## Sirt6 Sirtuin 6, Rattus norvegicus

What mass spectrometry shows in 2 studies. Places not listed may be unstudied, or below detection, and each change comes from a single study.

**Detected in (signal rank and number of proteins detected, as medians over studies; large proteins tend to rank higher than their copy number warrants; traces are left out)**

heart primordium  #4100 of 7200 (1 study)
primitive heart tube  #4900 of 7100 (1 study)
INS-1E cells  #6400 of 10000 (1 study)